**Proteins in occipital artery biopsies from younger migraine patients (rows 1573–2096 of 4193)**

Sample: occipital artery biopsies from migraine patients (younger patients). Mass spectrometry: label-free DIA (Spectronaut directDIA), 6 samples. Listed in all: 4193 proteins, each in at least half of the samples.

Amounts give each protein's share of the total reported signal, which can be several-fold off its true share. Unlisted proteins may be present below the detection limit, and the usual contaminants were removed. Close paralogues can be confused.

gene	protein name	amount (ppm)
LOX	Protein-lysine 6-oxidase	25
PDK4	[Pyruvate dehydrogenase (acetyl-transferring)] kinase isozyme 4, mitochondrial	25
NSFL1C	NSFL1 cofactor p47	25
UCHL1	Ubiquitin carboxyl-terminal hydrolase isozyme L1	25
POMGNT2	Protein O-linked-mannose beta-1,4-N-acetylglucosaminyltransferase 2	25
DDR2	Discoidin domain-containing receptor 2	25
ENPP1	Ectonucleotide pyrophosphatase/phosphodiesterase family member 1	25
VBP1	Prefoldin subunit 3	25
PSMD13	26S proteasome non-ATPase regulatory subunit 13	25
MAPK3	Mitogen-activated protein kinase 3	25
FTL	Ferritin light chain	25
LCP1	Plastin-2	25
DOCK5	Dedicator of cytokinesis protein 5	25
RPL5	Large ribosomal subunit protein uL18	25
PIP4P2	Type 2 phosphatidylinositol 4,5-bisphosphate 4-phosphatase	25
RASGRP2	RAS guanyl-releasing protein 2	25
THEM4	Acyl-coenzyme A thioesterase THEM4	25
ABCC4	ATP-binding cassette sub-family C member 4	25
ARHGEF2	Rho guanine nucleotide exchange factor 2	25
ICAM4	Intercellular adhesion molecule 4	25
PLCD1	1-phosphatidylinositol 4,5-bisphosphate phosphodiesterase delta-1	25
GSTM3	Glutathione S-transferase Mu 3	24
PRORP	Mitochondrial ribonuclease P catalytic subunit	24
TMOD3	Tropomodulin-3	24
AP1G1	AP-1 complex subunit gamma-1	24
WARS1	Tryptophan--tRNA ligase, cytoplasmic	24
ADIRF	Adipogenesis regulatory factor	24
CSNK1A1	Casein kinase I isoform alpha	24
UBR4	E3 ubiquitin-protein ligase UBR4	24
SLC9A1	Sodium/hydrogen exchanger 1	24
GPAA1	GPI-anchor transamidase component GPAA1	24
MTARC2	Mitochondrial amidoxime reducing component 2	24
CDH1	Cadherin-1	24
NCKAP1	Nck-associated protein 1	24
ACOT7	Cytosolic acyl coenzyme A thioester hydrolase	24
MRPS15	Small ribosomal subunit protein uS15m	24
DBH	Dopamine beta-hydroxylase	24
PRKAA1	5'-AMP-activated protein kinase catalytic subunit alpha-1	24
SYNCRIP	Heterogeneous nuclear ribonucleoprotein Q	24
SNX9	Sorting nexin-9	24
SLC25A13	Electrogenic aspartate/glutamate antiporter SLC25A13, mitochondrial	24
MRPL2	Large ribosomal subunit protein uL2m	24
EIF3E	Eukaryotic translation initiation factor 3 subunit E	24
TRIM47	E3 ubiquitin-protein ligase TRIM47	24
PON2	Serum paraoxonase/arylesterase 2	24
HMGB1	High mobility group protein B1	24
LMAN2L	VIP36-like protein	24
PRAF2	PRA1 family protein 2	24
DCUN1D1	DCN1-like protein 1	24
ACADL	Long-chain specific acyl-CoA dehydrogenase, mitochondrial	24
CBR3	Carbonyl reductase [NADPH] 3	24
CD276	CD276 antigen	24
TUBB4A	Tubulin beta-4A chain	24
HBG2	Hemoglobin subunit gamma-2	24
BPNT2	Golgi-resident adenosine 3',5'-bisphosphate 3'-phosphatase	24
EIF4G1	Eukaryotic translation initiation factor 4 gamma 1	24
TARS2	Threonine--tRNA ligase, mitochondrial	24
AMT	Aminomethyltransferase, mitochondrial	24
GARS1	Glycine--tRNA ligase	23
MANF	Mesencephalic astrocyte-derived neurotrophic factor	23
VPS28	Vacuolar protein sorting-associated protein 28 homolog	23
MRPL46	Large ribosomal subunit protein mL46	23
AASS	Alpha-aminoadipic semialdehyde synthase, mitochondrial	23
NARS2	Asparaginyl-tRNA synthetase	23
THNSL1	Threonine synthase-like 1	23
ISCA1	Iron-sulfur cluster assembly 1 homolog, mitochondrial	23
INF2	Inverted formin-2	23
CHCHD6	MICOS complex subunit MIC25	23
NSF	Vesicle-fusing ATPase	23
TMOD1	Tropomodulin-1	23
PSMD7	26S proteasome non-ATPase regulatory subunit 7	23
SEC23A	Protein transport protein Sec23A	23
RPL14	Large ribosomal subunit protein eL14	23
MLEC	Malectin	23
FASN	Fatty acid synthase	23
ISOC1	Isochorismatase domain-containing protein 1	23
GAPVD1	GTPase-activating protein and VPS9 domain-containing protein 1	23
MYBPC2	Myosin-binding protein C, fast-type	23
BTN3A3	Butyrophilin subfamily 3 member A3	23
SPCS2	Signal peptidase complex subunit 2	23
RMND1	Required for meiotic nuclear division protein 1 homolog	23
E9PSI1	Transmembrane 9 superfamily member	23
CDC42BPB	Serine/threonine-protein kinase MRCK beta	23
ANKFY1	Rabankyrin-5	23
RPS20	Small ribosomal subunit protein uS10	23
LIN7C	Protein lin-7 homolog C	23
PPP1R7	Protein phosphatase 1 regulatory subunit 7	23
ARHGEF7	Rho guanine nucleotide exchange factor 7	23
TBCA	Tubulin-specific chaperone A	23
DNAJC13	DnaJ homolog subfamily C member 13	23
VKORC1L1	Vitamin K epoxide reductase complex subunit 1-like protein 1	23
DNAJC10	DnaJ homolog subfamily C member 10	23
DPP7	Dipeptidyl peptidase 2	23
COX6A1	Cytochrome c oxidase subunit 6A1, mitochondrial	23
CD9	CD9 antigen	23
PSMB5	Proteasome subunit beta type-5	23
CPE	Carboxypeptidase E	23
SFRP1	Secreted frizzled-related protein 1	23
AHSG	Alpha-2-HS-glycoprotein	23
MICU3	Calcium uptake protein 3, mitochondrial	23
ADHFE1	Hydroxyacid-oxoacid transhydrogenase, mitochondrial	23
PFDN1	Prefoldin subunit 1	23
PAFAH1B3	Platelet-activating factor acetylhydrolase IB subunit alpha1	23
NDUFAB1	Acyl carrier protein, mitochondrial	23
SDCBP	Syntenin-1	22
LZIC	Protein LZIC	22
HTATIP2	Protein HTATIP2	22
RNASE4	Ribonuclease 4	22
GSTP1	Glutathione S-transferase P	22
PSMB7	Proteasome subunit beta type-7	22
RPL7A	Large ribosomal subunit protein eL8	22
KIAA2013	Uncharacterized protein KIAA2013	22
MOCS1	Molybdenum cofactor biosynthesis protein 1	22
CHMP6	Charged multivesicular body protein 6	22
SEC62	Translocation protein SEC62	22
PFN2	Profilin-2	22
SLC25A46	Mitochondrial outer membrane protein SLC25A46	22
SCRN1	Secernin-1	22
IMPA1	Inositol monophosphatase 1	22
BCAP29	B-cell receptor-associated protein 29	22
PMVK	Phosphomevalonate kinase	22
SRP9	Signal recognition particle 9 kDa protein	22
A6NFQ9	Septin	22
SEC61A1	Protein transport protein Sec61 subunit alpha isoform 1	22
MRPL39	Large ribosomal subunit protein mL39	22
BAK1	Bcl-2 homologous antagonist/killer	22
C11orf96	Uncharacterized protein C11orf96	22
APLP2	Amyloid beta precursor like protein 2	22
CA4	Carbonic anhydrase 4	22
FAM3C	Protein FAM3C	22
RAD23B	UV excision repair protein RAD23 homolog B	22
ENO2	Gamma-enolase	22
CORO1B	Coronin-1B	22
C1QC	Complement C1q subcomponent subunit C	22
C1QTNF7	Complement C1q tumor necrosis factor-related protein 7	22
LARS2	Leucine--tRNA ligase, mitochondrial	22
TRNT1	CCA tRNA nucleotidyltransferase 1, mitochondrial	22
GAA	Lysosomal alpha-glucosidase	22
PEX11B	Peroxisomal membrane protein 11B	22
ECSIT	Evolutionarily conserved signaling intermediate in Toll pathway, mitochondrial	22
HUWE1	E3 ubiquitin-protein ligase HUWE1	22
CSNK2B	Casein kinase II subunit beta	22
MOB1B/MOB1A	MOB kinase activator 1B	22
TRIP10	Cdc42-interacting protein 4	22
PTGR3	Prostaglandin reductase 3	22
EML2	Echinoderm microtubule-associated protein-like 2	22
PSMD6	26S proteasome non-ATPase regulatory subunit 6	22
SPPL2A	Signal peptide peptidase-like 2A	22
IGFBP3	Insulin-like growth factor-binding protein 3	22
PCOLCE	Procollagen C-endopeptidase enhancer 1	22
ITIH1	Inter-alpha-trypsin inhibitor heavy chain H1	22
HEBP2	Heme-binding protein 2	22
MT-CO3	Cytochrome c oxidase subunit 3	21
CNPY2	Protein canopy homolog 2	21
CCS	Copper chaperone for superoxide dismutase	21
TOMM40L	Mitochondrial import receptor subunit TOM40B	21
EARS2	Nondiscriminating glutamyl-tRNA synthetase EARS2, mitochondrial	21
PLXNA4	Plexin-A4	21
FAM180A	Protein FAM180A	21
RAB27A	Ras-related protein Rab-27A	21
MARCKS	Myristoylated alanine-rich C-kinase substrate	21
KIRREL1	Kin of IRRE-like protein 1	21
HIGD1A	HIG1 domain family member 1A, mitochondrial	21
EMC4	ER membrane protein complex subunit 4	21
EXOG	Nuclease EXOG, mitochondrial	21
ESD	S-formylglutathione hydrolase	21
COPS2	COP9 signalosome complex subunit 2	21
ALKAL2	ALK and LTK ligand 2	21
SNAP29	Synaptosomal-associated protein 29	21
PGLS	6-phosphogluconolactonase	21
CSNK2A1	Casein kinase II subunit alpha	21
MRPS5	Small ribosomal subunit protein uS5m	21
CNPY3	Protein canopy homolog 3	21
C4B	Complement C4-B	21
MAP4K4	Mitogen-activated protein kinase kinase kinase kinase 4	21
MFSD1	Lysosomal dipeptide transporter MFSD1	21
A0A7I2V2G1	Signal transducer and activator of transcription	21
TNXB	Tenascin-X	21
DDT	D-dopachrome decarboxylase	21
BLVRA	Biliverdin reductase A	21
PRKDC	DNA-dependent protein kinase catalytic subunit	21
MRPL4	Large ribosomal subunit protein uL4m	21
HS2ST1	Heparan sulfate 2-O-sulfotransferase 1	21
NUDC	Nuclear migration protein nudC	21
SYNM	Synemin	21
TPD52L2	Tumor protein D54	21
MBOAT7	Membrane-bound acylglycerophosphatidylinositol O-acyltransferase MBOAT7	21
TMEM50A	Transmembrane protein 50A	21
OLFML3	Olfactomedin-like protein 3	21
LBP	Lipopolysaccharide-binding protein	21
CARS1	Cysteine--tRNA ligase, cytoplasmic	21
PSME2	Proteasome activator complex subunit 2	21
RPL18A	Large ribosomal subunit protein eL20	21
ADD3	Gamma-adducin	20
ERLEC1	Endoplasmic reticulum lectin 1	20
ICAM3	Intercellular adhesion molecule 3	20
IGKC	Immunoglobulin kappa constant	20
PODXL	Podocalyxin	20
PTGFRN	Prostaglandin F2 receptor negative regulator	20
EMD	Emerin	20
IGSF8	Immunoglobulin superfamily member 8	20
IGF1R	Insulin-like growth factor 1 receptor	20
CUL3	Cullin-3	20
MTIF2	Translation initiation factor IF-2, mitochondrial	20
HAX1	HCLS1-associated protein X-1	20
CD109	CD109 antigen	20
CYP20A1	Cytochrome P450 20A1	20
HNRNPUL2	Heterogeneous nuclear ribonucleoprotein U-like protein 2	20
MPV17	Mitochondrial inner membrane protein Mpv17	20
EXOC2	Exocyst complex component 2	20
ERMAP	Erythroid membrane-associated protein	20
AFG1L	AFG1-like ATPase	20
CORO6	Coronin-6	20
PPM1A	Protein phosphatase 1A	20
HLA-C	HLA class I histocompatibility antigen, C alpha chain	20
IGLV8-61	Immunoglobulin lambda variable 8-61	20
C8B	Complement component C8 beta chain	20
CDS2	Phosphatidate cytidylyltransferase 2	20
RCN2	Reticulocalbin-2	20
EMILIN2	EMILIN-2	20
PSMC6	26S proteasome regulatory subunit 10B	20
TSFM	Elongation factor Ts, mitochondrial	20
VWA8	von Willebrand factor A domain-containing protein 8	20
MTG1	Mitochondrial ribosome-associated GTPase 1	20
MARK2	Serine/threonine-protein kinase MARK2	20
PC	Pyruvate carboxylase, mitochondrial	20
MRRF	Ribosome-recycling factor, mitochondrial	20
LPAR1	Lysophosphatidic acid receptor 1	20
UROD	Uroporphyrinogen decarboxylase	20
DCTN1	Dynactin subunit 1	20
PSMD1	26S proteasome non-ATPase regulatory subunit 1	20
HECTD3	E3 ubiquitin-protein ligase HECTD3	20
A0A2R8Y5R7	Epsilon-sarcoglycan	20
MT-ATP8	ATP synthase F(0) complex subunit 8	20
USP9X	Ubiquitin carboxyl-terminal hydrolase 9X	20
ABRACL	Costars family protein ABRACL	20
MOB2	MOB kinase activator 2	19
CCDC127	Coiled-coil domain-containing protein 127	19
RAB9A	Ras-related protein Rab-9A	19
UBA7	Ubiquitin-like modifier-activating enzyme 7	19
VAMP5	Vesicle-associated membrane protein 5	19
NDRG1	Protein NDRG1	19
EFEMP2	EGF-containing fibulin-like extracellular matrix protein 2	19
COASY	Bifunctional coenzyme A synthase	19
ALDH1L1	Cytosolic 10-formyltetrahydrofolate dehydrogenase	19
FBXO7	F-box only protein 7	19
SEMA3B	Semaphorin-3B	19
SNTA1	Alpha-1-syntrophin	19
TMEM87A	Transmembrane protein 87A	19
PMP2	Myelin P2 protein	19
ITM2B	Integral membrane protein 2B	19
EIF3K	Eukaryotic translation initiation factor 3 subunit K	19
FAH	Fumarylacetoacetase	19
COMT	Catechol O-methyltransferase	19
METRNL	Meteorin-like protein	19
MAT2A	S-adenosylmethionine synthase isoform type-2	19
PDGFRL	Platelet-derived growth factor receptor-like protein	19
ATP6AP1	V-type proton ATPase subunit S1	19
L3MBTL3	Lethal(3)malignant brain tumor-like protein 3	19
ABCC1	Multidrug resistance-associated protein 1	19
FAM241A	Uncharacterized protein FAM241A	19
NEXN	Nexilin	19
RPS12	Small ribosomal subunit protein eS12	19
TOR1AIP2	Torsin-1A-interacting protein 2	19
CRTAP	Cartilage-associated protein	19
CD81	CD81 antigen	19
LETMD1	LETM1 domain-containing protein 1	19
MRPS9	Small ribosomal subunit protein uS9m	19
LAMA3	Laminin subunit alpha-3	19
MPZL1	Myelin protein zero-like protein 1	19
PSMC3	26S proteasome regulatory subunit 6A	19
VTA1	Vacuolar protein sorting-associated protein VTA1 homolog	19
LDB3	LIM domain-binding protein 3	19
NME6	Nucleoside diphosphate kinase 6	19
UMPS	Uridine 5'-monophosphate synthase	19
NSDHL	Sterol-4-alpha-carboxylate 3-dehydrogenase, decarboxylating	19
ITIH2	Inter-alpha-trypsin inhibitor heavy chain H2	18
PRKAG1	5'-AMP-activated protein kinase subunit gamma-1	18
TMEM50B	Transmembrane protein 50B	18
SNCA	Alpha-synuclein	18
TMEM165	Putative divalent cation/proton antiporter TMEM165	18
COPB2	Coatomer subunit beta'	18
TKT	Transketolase	18
SNTB1	Beta-1-syntrophin	18
USE1	Vesicle transport protein USE1	18
MMP8	Neutrophil collagenase	18
NT5C	5'(3')-deoxyribonucleotidase, cytosolic type	18
CYRIB	CYFIP-related Rac1 interactor B	18
ENAH	Protein enabled homolog	18
TOM1	Target of Myb1 membrane trafficking protein	18
MAN2A2	Alpha-mannosidase 2x	18
DCTN2	Dynactin subunit 2	18
RO60	RNA-binding protein RO60	18
PI4KA	Phosphatidylinositol 4-kinase alpha	18
TMEM231	Transmembrane protein 231	18
LDAH	Lipid droplet-associated hydrolase	18
SERPINF1	Pigment epithelium-derived factor	18
ASL	Argininosuccinate lyase	18
NENF	Neudesin	18
CORO7	Coronin-7	18
PLA2G4C	Cytosolic phospholipase A2 gamma	18
ACAN	Aggrecan core protein	18
GPX7	Glutathione peroxidase 7	18
POGLUT1	Protein O-glucosyltransferase 1	18
POGLUT3	Protein O-glucosyltransferase 3	18
TAPT1	Transmembrane anterior posterior transformation protein 1 homolog	18
VPS13C	Intermembrane lipid transfer protein VPS13C	18
A0A6Q8PF40	Protein TFG	18
ERBIN	Erbin	18
MYG1	MYG1 exonuclease	18
GPC4	Glypican-4	18
RPL30	Large ribosomal subunit protein eL30	18
TMEM205	Transmembrane protein 205	18
ASAP1	Arf-GAP with SH3 domain, ANK repeat and PH domain-containing protein 1	18
GMDS	GDP-mannose 4,6 dehydratase	18
PTK2	Focal adhesion kinase 1	18
ARMCX3	Armadillo repeat-containing X-linked protein 3	18
HSCB	Iron-sulfur cluster co-chaperone protein HscB	18
ACO1	Cytoplasmic aconitate hydratase	18
SSB	Lupus La protein	18
SPARCL1	SPARC-like protein 1	18
SH3BGRL2	SH3 domain-binding glutamic acid-rich-like protein 2	18
HOGA1	4-hydroxy-2-oxoglutarate aldolase, mitochondrial	18
LEMD3	Inner nuclear membrane protein Man1	18
PSMD14	26S proteasome non-ATPase regulatory subunit 14	18
COMMD3	COMM domain-containing protein 3	18
OXSM	3-oxoacyl-[acyl-carrier-protein] synthase, mitochondrial	18
GTPBP3	5-taurinomethyluridine-[tRNA] synthase subunit GTPB3, mitochondrial	18
LMF1	Lipase maturation factor 1	18
NDUFAF5	Arginine-hydroxylase NDUFAF5, mitochondrial	18
RPLP2	Large ribosomal subunit protein P2	18
OTC	Ornithine transcarbamylase, mitochondrial	18
SLC16A1	Monocarboxylate transporter 1	18
STX11	Syntaxin-11	18
HNRNPD	Heterogeneous nuclear ribonucleoprotein D0	17
LTA4H	Leukotriene A-4 hydrolase	17
ADAMTSL4	ADAMTS-like protein 4	17
NAPRT	Nicotinate phosphoribosyltransferase	17
GUF1	Translation factor GUF1, mitochondrial	17
SYNE3	Nesprin-3	17
EEA1	Early endosome antigen 1	17
MRPL23	Large ribosomal subunit protein uL23m	17
SNX2	Sorting nexin-2	17
DHTKD1	2-oxoadipate dehydrogenase complex component E1	17
NECTIN2	Nectin-2	17
RPS11	Small ribosomal subunit protein uS17	17
SLC18A2	Synaptic vesicular amine transporter	17
CFB	Complement factor B	17
TRAM1	Translocating chain-associated membrane protein 1	17
DARS2	Aspartate--tRNA ligase, mitochondrial	17
FUT8	Alpha-(1,6)-fucosyltransferase	17
CRKL	Crk-like protein	17
PLEKHO2	Pleckstrin homology domain-containing family O member 2	17
EPS15	Epidermal growth factor receptor substrate 15	17
FYN	Tyrosine-protein kinase Fyn	17
LAMTOR2	Ragulator complex protein LAMTOR2	17
ENTPD2	Ectonucleoside triphosphate diphosphohydrolase 2	17
RRAD	GTP-binding protein RAD	17
NIPSNAP1	Protein NipSnap homolog 1	17
CLINT1	Clathrin interactor 1	17
NUDT9	ADP-ribose pyrophosphatase, mitochondrial	17
CASQ1	Calsequestrin-1	17
MTAP	S-methyl-5'-thioadenosine phosphorylase	17
CCDC90B	Coiled-coil domain-containing protein 90B, mitochondrial	17
SDHC	Succinate dehydrogenase cytochrome b560 subunit, mitochondrial	17
CLPTM1	Putative lipid scramblase CLPTM1	17
TM9SF4	Transmembrane 9 superfamily member 4	17
PSMD5	26S proteasome non-ATPase regulatory subunit 5	17
PPP1CC	Serine/threonine-protein phosphatase PP1-gamma catalytic subunit	17
PAIP1	Polyadenylate-binding protein-interacting protein 1	17
CD99	CD99 antigen	17
ACHE	Acetylcholinesterase	17
ABCA8	ABC-type organic anion transporter ABCA8	17
IARS1	Isoleucine--tRNA ligase, cytoplasmic	17
CEACAM1	Cell adhesion molecule CEACAM1	17
RPS8	Small ribosomal subunit protein eS8	17
SLC6A2	Sodium-dependent noradrenaline transporter	17
TIMMDC1	Complex I assembly factor TIMMDC1, mitochondrial	17
PI4K2A	Phosphatidylinositol 4-kinase type 2-alpha	17
TMTC3	Protein O-mannosyl-transferase TMTC3	17
BNIP1	Vesicle transport protein SEC20	17
TACO1	Translational activator of cytochrome c oxidase 1	17
TXNRD1	Thioredoxin reductase 1, cytoplasmic	17
SEC31A	Protein transport protein Sec31A	17
GNG11	Guanine nucleotide-binding protein G(I)/G(S)/G(O) subunit gamma-11	16
SLC30A9	Proton-coupled zinc antiporter SLC30A9, mitochondrial	16
ARHGAP18	Rho GTPase-activating protein 18	16
DNAJA1	DnaJ homolog subfamily A member 1	16
ECM1	Extracellular matrix protein 1	16
EFHD1	EF-hand domain-containing protein D1	16
PLXNB1	Plexin-B1	16
VWA5A	von Willebrand factor A domain-containing protein 5A	16
TMEM11	Transmembrane protein 11, mitochondrial	16
FKBP7	Peptidyl-prolyl cis-trans isomerase FKBP7	16
ACP6	Lysophosphatidic acid phosphatase type 6	16
SRSF3	Serine/arginine-rich splicing factor 3	16
PPP3R1	Calcineurin subunit B type 1	16
GOLGA7	Golgin subfamily A member 7	16
RRAGB/RRAGA	Ras-related GTP-binding protein B	16
PICALM	Phosphatidylinositol-binding clathrin assembly protein	16
COX20	Cytochrome c oxidase assembly protein COX20, mitochondrial	16
PNPO	Pyridoxine-5'-phosphate oxidase	16
MTHFD1	C-1-tetrahydrofolate synthase, cytoplasmic	16
NCLN	BOS complex subunit NCLN	16
PPIF	Peptidyl-prolyl cis-trans isomerase F, mitochondrial	16
PIEZO1	Piezo-type mechanosensitive ion channel component 1	16
CRLF1	Cytokine receptor-like factor 1	16
TBXA2R	Thromboxane A2 receptor	16
SORBS1	Sorbin and SH3 domain-containing protein 1	16
ERG28	Ergosterol biosynthetic protein 28 homolog	16
PLPP3	Phospholipid phosphatase 3	16
HNRNPA2B1	Heterogeneous nuclear ribonucleoproteins A2/B1	16
COPG1	Coatomer subunit gamma-1	16
PSMB8	Proteasome subunit beta type-8	16
RFTN1	Raftlin	16
GART	Trifunctional purine biosynthetic protein adenosine-3	16
GC	Vitamin D-binding protein	16
OSBP	Oxysterol-binding protein 1	16
RPS6	Small ribosomal subunit protein eS6	16
ILVBL	2-hydroxyacyl-CoA lyase 2	16
IGLV3-25/IGLV3-27	Immunoglobulin lambda variable 3-25	16
GALNT1	Polypeptide N-acetylgalactosaminyltransferase 1	16
SBDS	Ribosome maturation protein SBDS	16
TFB1M	Dimethyladenosine transferase 1, mitochondrial	16
ARHGEF1	Rho guanine nucleotide exchange factor 1	16
EIF3F	Eukaryotic translation initiation factor 3 subunit F	16
RPL28	Large ribosomal subunit protein eL28	16
MRPL28	Large ribosomal subunit protein bL28m	16
IGFBP7	Insulin-like growth factor-binding protein 7	16
KCNAB1	Voltage-gated potassium channel subunit beta-1	16
DOCK11	Dedicator of cytokinesis protein 11	16
MRPL44	Large ribosomal subunit protein mL44	16
ARSB	Arylsulfatase B	16
TMEM119	Transmembrane protein 119	16
UQCC1	Ubiquinol-cytochrome c reductase complex assembly factor 1	16
COTL1	Coactosin-like protein	16
HNRNPCL2/HNRNPCL3/HNRNPCL1	Heterogeneous nuclear ribonucleoprotein C-like 2	16
LRRC57	Leucine-rich repeat-containing protein 57	16
F5H5P2	2-oxoisovalerate dehydrogenase subunit alpha	16
DAAM1	Disheveled-associated activator of morphogenesis 1	16
RCC1L	RCC1-like G exchanging factor-like protein	16
HCCS	Holocytochrome c-type synthase	16
MYH7	Myosin-7	16
SERPINB6	Serpin B6	16
SNX18	Sorting nexin-18	16
VAMP7	Vesicle-associated membrane protein 7	16
FARSA	Phenylalanine--tRNA ligase alpha subunit	16
MAGED2	Melanoma-associated antigen D2	15
ATP2A1	Sarcoplasmic/endoplasmic reticulum calcium ATPase 1	15
A0A669KAV0	Protein disulfide-isomerase	15
TUBB3	Tubulin beta-3 chain	15
LIAS	Lipoyl synthase, mitochondrial	15
LAMTOR1	Ragulator complex protein LAMTOR1	15
FN3KRP	Ketosamine-3-kinase	15
GLB1	Beta-galactosidase	15
FRY	Protein furry homolog	15
RHOT1	Mitochondrial Rho GTPase 1	15
MRPL20	Large ribosomal subunit protein bL20m	15
C4BPB	C4b-binding protein beta chain	15
PIGT	GPI transamidase component PIG-T	15
VARS1	Valine--tRNA ligase	15
SERAC1	Protein SERAC1	15
FCAR	Immunoglobulin alpha Fc receptor	15
BIN1	Myc box-dependent-interacting protein 1	15
RACK1	Small ribosomal subunit protein RACK1	15
EBP	3-beta-hydroxysteroid-Delta(8),Delta(7)-isomerase	15
BNIP2	BCL2/adenovirus E1B 19 kDa protein-interacting protein 2	15
NACA	Nascent polypeptide-associated complex subunit alpha, muscle-specific form	15
PALM	Paralemmin-1	15
ITFG1	T-cell immunomodulatory protein	15
S100A12	Protein S100-A12	15
MCAT	Malonyl-CoA-acyl carrier protein transacylase, mitochondrial	15
ROCK1	Rho-associated protein kinase 1	15
CLPTM1L	Lipid scramblase CLPTM1L	15
HDGF	Hepatoma-derived growth factor	15
ABHD12	Lysophosphatidylserine lipase ABHD12	15
C2orf69	Mitochondrial protein C2orf69	15
SAR1B	Small COPII coat GTPase SAR1B	15
MASP2	Mannan-binding lectin serine protease 2	15
CDH6	Cadherin-6	15
EGFR	Epidermal growth factor receptor	15
CLTB	Clathrin light chain B	15
CPNE8	Copine-8	15
PSMC2	26S proteasome regulatory subunit 7	15
COL6A6	Collagen alpha-6(VI) chain	15
HACD3	Very-long-chain (3R)-3-hydroxyacyl-CoA dehydratase 3	15
RANBP1	Ran-specific GTPase-activating protein	15
CZIB	CXXC motif containing zinc binding protein	15
HLA-E	HLA class I histocompatibility antigen, alpha chain E	15
DYNLL2	Dynein light chain 2, cytoplasmic	15
ARHGDIB	Rho GDP-dissociation inhibitor 2	15
HIP1	Huntingtin-interacting protein 1	15
SERPINB9	Serpin B9	15
XRCC5	X-ray repair cross-complementing protein 5	15
ECHDC2	Enoyl-CoA hydratase domain-containing protein 2, mitochondrial	15
GBA1	Lysosomal acid glucosylceramidase	15
ANPEP	Aminopeptidase N	15
SEC13	Protein SEC13 homolog	15
MUL1	Mitochondrial ubiquitin ligase activator of NFKB 1	15
PFDN2	Prefoldin subunit 2	15
WIPF1	WAS/WASL-interacting protein family member 1	15
STXBP5	Syntaxin-binding protein 5	15
RPL23	Large ribosomal subunit protein uL14	15
PSMD3	26S proteasome non-ATPase regulatory subunit 3	15
PTPRC	Receptor-type tyrosine-protein phosphatase C	15
TRIM25	E3 ubiquitin/ISG15 ligase TRIM25	15
WASHC5	WASH complex subunit 5	15
ALOX5	Polyunsaturated fatty acid 5-lipoxygenase	15
RPS19	Small ribosomal subunit protein eS19	15
NCL	Nucleolin	15
DMTN	Dematin	15
ALKBH7	Alpha-ketoglutarate-dependent dioxygenase alkB homolog 7, mitochondrial	15
GUK1	Guanylate kinase	15
MAP1A	Microtubule-associated protein 1A	15
STEAP3	Metalloreductase STEAP3	15
SNX5	Sorting nexin-5	15
IMPDH2	Inosine-5'-monophosphate dehydrogenase 2	15
RGS19	Regulator of G-protein signaling 19	15
COPS7A	COP9 signalosome complex subunit 7a	15
KLC1	Kinesin light chain 1	14
PTPN11	Tyrosine-protein phosphatase non-receptor type 11	14
SUSD5	Sushi domain-containing protein 5	14
TTC7B	Tetratricopeptide repeat protein 7B	14
SLC37A4	Glucose-6-phosphate exchanger SLC37A4	14